Mccc1 – Methylcrotonoyl-CoA carboxylase subunit alpha, mitochondrial, Rattus norvegicus [Q5I0C3]

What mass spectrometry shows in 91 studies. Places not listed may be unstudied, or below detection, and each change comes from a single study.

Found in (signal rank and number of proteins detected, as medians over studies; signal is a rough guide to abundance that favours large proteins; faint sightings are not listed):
* left ventricle | rank 190 of 5400 (1 study)
* right atrium | rank 200 of 5700 (1 study)
* left atrium | rank 200 of 5600 (1 study)
* right ventricle | rank 230 of 3200 (2 studies, 200 to 260)
* kidney tubules | rank 320 of 5900 (1 study)
* heart left ventricle | rank 330 of 3300 (5 studies, 270 to 370)
* heart ventricle | rank 270 of 2100 (1 study)
* glomerulus | rank 540 of 6200 (1 study)
* kidney | rank 460 of 4000 (6 studies, 310 to 560)
* heart | rank 360 of 2100 (14 studies, middle half 270 to 410)
* submandibular gland | rank 620 of 4700 (1 study)
* liver | rank 590 of 3000 (14 studies, middle half 480 to 650)
* neurointermediate lobe of pituitary | rank 1200 of 7400 (2 studies, 1100 to 1200)
* R28 cells | rank 880 of 4200 (1 study)
* prostate | rank 870 of 3900 (1 study)
* muscle | rank 590 of 1400 (1 study)
* atrial cardiomyocytes | rank 1100 of 4400 (1 study)
* cerebellar white matter | rank 1300 of 4900 (1 study)
* medial amygdala | rank 1200 of 4500 (1 study)
* cerebellum molecular layer | rank 1400 of 5100 (1 study)
* medial prefrontal cortex | rank 1300 of 4500 (1 study)
* lateral septum | rank 1200 of 3800 (1 study)
* primary hepatocytes | rank 940 of 2200 (1 study)
* skeletal muscle | rank 1000 of 2600 (2 studies, 990 to 1100)
* Sertoli cells | rank 1400 of 4400 (1 study)
* plantaris muscle | rank 720 of 1100 (1 study)
* trigeminal ganglion | rank 1500 of 4800 (1 study)
* spinal cord | rank 1700 of 5500 (4 studies, 740 to 3900)
* cochlea | rank 1000 of 2000 (1 study)
* lung | rank 1700 of 5100 (3 studies, 1700 to 1800)
* visual cortex | rank 1000 of 1900 (1 study)
* cardiomyocytes | rank 1500 of 3500 (4 studies, 570 to 2500)
* hippocampus | rank 1700 of 4600 (8 studies, middle half 1600 to 2000)
* nucleus accumbens | rank 2000 of 5900 (2 studies, 1700 to 2200)
* bone marrow mesenchymal stromal cells | rank 2300 of 7300 (1 study)
* cardiomyocyte-neuron co-culture | rank 1300 of 2500 (1 study)
* INS-1E cells | rank 2700 of 10000 (1 study)
* NR8383 cells | rank 2100 of 6000 (1 study)
* colon | rank 1200 of 1800 (1 study)
* spermatocytes | rank 2000 of 4300 (1 study)
* frontal cortex | rank 2400 of 5800 (2 studies, 1800 to 2900)
* cortical neurons | rank 2100 of 4700 (1 study)
* neocortex | rank 1900 of 3300 (1 study)
* cerebral cortex | rank 2100 of 3900 (1 study)
* brain | rank 2000 of 3300 (7 studies, 1300 to 2300)
* PC12 cells | rank 2100 of 3900 (1 study)
* thymus | rank 2100 of 3800 (1 study)
* testis | rank 1900 of 3000 (4 studies, 1300 to 2000)
* spleen | rank 1800 of 2600 (1 study)
* INS-1 832/13 cells | rank 2000 of 3200 (1 study)
* cultured neuronal cells | rank 2900 of 6300 (1 study)
* primitive heart tube | rank 3100 of 7100 (1 study)
* spermatids | rank 2500 of 4200 (1 study)
* heart primordium | rank 3600 of 7200 (1 study)
* INS-1 cells | rank 3100 of 5000 (1 study)

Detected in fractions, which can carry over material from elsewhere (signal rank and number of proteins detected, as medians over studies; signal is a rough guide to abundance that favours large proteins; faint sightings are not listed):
* right ventricle, mitochondria | rank 270 of 2500 (1 study)
* heart, mitochondria | rank 180 of 790 (1 study)
* kidney, mitochondria | rank 190 of 810 (1 study)
* liver, microsomes | rank 630 of 5400 (1 study)
* INS-1E cells, membranes | rank 1200 of 9300 (1 study)

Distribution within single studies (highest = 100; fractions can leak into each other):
* kidney 100, heart 93, liver 42, skeletal muscle 22, down to spleen 7
* kidney 100, skeletal muscle 18, lung 10, testis 9
* kidney 100, liver 62, brain 23, testis 22
* fractions of INS-1E cells: membranes 100, whole 38, nucleus 20, cytoplasm 1

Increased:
* 3 days of differentiation vs undifferentiated myoblasts — membrane-enriched fraction of rat L6 myoblast cell line differentiated into myotubes — 1.5× (n=3)
* 7-day myotubes vs undifferentiated myoblasts — membrane-enriched fraction of rat L6 myoblast cell line differentiated into myotubes — 2.1× (n=3)

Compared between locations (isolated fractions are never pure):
* brain vs liver — Rattus norvegicus — 2.4× lower (n=3)
* cytoplasm vs total lysate — Rattus norvegicus INS-1E cells — 51× lower (n=3)
* membrane fraction vs total lysate — Rattus norvegicus INS-1E cells — 2.2× higher (n=3)
* nucleus vs total lysate — Rattus norvegicus INS-1E cells — 2× lower (n=3)
* kidney vs lung — Rattus norvegicus — 13× higher (n=8, technical repeats)
* kidney vs liver — Rattus norvegicus — 1.5× higher (n=3)
* tubules vs glomeruli, after ex vivo perifusion — Rattus norvegicus — 2.3× higher (n=3)
* left atrium vs left ventricle — heart tissue of rats — 1.7× lower (n=3)
* liver vs brain — Rattus norvegicus — 3.9× higher (n=8, technical repeats)
* lung vs kidney — Rattus norvegicus — 10× lower (n=4)
* skeletal muscle vs heart — Rattus norvegicus — 3.6× lower (n=8, technical repeats)
* leg muscle vs kidney — Rattus norvegicus — 5× lower (n=4)
* testis vs liver, both fresh frozen — Rattus norvegicus — 3.7× lower (n=4)
* testis vs kidney — Rattus norvegicus — 10× lower (n=4)
* testis vs liver — Rattus norvegicus — 2.5× lower (n=3)